Canis lupus MAN2B1 Alpha-mannosidase [F1PKB2]

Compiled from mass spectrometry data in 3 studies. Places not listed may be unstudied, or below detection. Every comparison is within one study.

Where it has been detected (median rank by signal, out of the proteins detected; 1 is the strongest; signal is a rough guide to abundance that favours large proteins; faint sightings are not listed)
* cerebrospinal fluid | rank 130 of 1000 (1 study)
* mammary tumor | rank 400 of 2000 (1 study)
* endothelial colony-forming cells | rank 1400 of 7200 (1 study)

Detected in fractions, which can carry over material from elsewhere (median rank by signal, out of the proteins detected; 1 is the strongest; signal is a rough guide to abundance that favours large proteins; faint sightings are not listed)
* cerebrospinal fluid, SEC fraction 5 | rank 95 of 1200 (1 study)
* cerebrospinal fluid, depleted of abundant proteins | rank 180 of 1100 (1 study)
* cerebrospinal fluid, SEC fraction 4 | rank 250 of 1100 (1 study)

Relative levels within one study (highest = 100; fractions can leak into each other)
* fractions of cerebrospinal fluid: SEC fraction 5 100, whole 66, depleted of abundant proteins 41, SEC fraction 4 18, down to extracellular vesicles 9

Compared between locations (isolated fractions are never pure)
* SEC fraction 3 (EV-enriched) vs intact CSF, in pooled cerebrospinal fluid from dogs: 8.1x lower (n=3)
* SEC fraction 3 vs SEC fraction 5, in pooled cerebrospinal fluid from dogs: 15x lower (n=3)